**Vitis vinifera DnaJ protein-like (VIT_13s0073g00560)**

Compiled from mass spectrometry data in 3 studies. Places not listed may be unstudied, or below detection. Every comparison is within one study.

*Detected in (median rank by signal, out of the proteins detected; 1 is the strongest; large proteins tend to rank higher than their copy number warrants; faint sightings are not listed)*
* leaf petiole (Vitis vinifera with Grapevine red blotch virus)	no. 880 of 4000 (1 study)
* berry skin (Vitis vinifera with Vitis labrusca)	no. 420 of 820 (1 study)
* berry mesocarp	no. 560 of 1400 (1 study)
* berry skin (Vitis vinifera with Vitis berlandieri with Vitis riparia)	no. 500 of 1000 (1 study)
* berry skin	no. 540 of 1000 (1 study)
* leaf petiole	no. 1100 of 3900 (1 study)
* young leaf (Vitis vinifera with Grapevine red blotch virus)	no. 990 of 2400 (1 study)
* leaf (Vitis vinifera with Grapevine red blotch virus)	no. 1100 of 3000 (1 study)
* young leaf	no. 1000 of 2400 (1 study)
* leaf	no. 1100 of 2900 (1 study)

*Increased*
* veraison vs pre-veraison, in berry mesocarp of Niagara Rosada grapevine: 1.7x (n=3)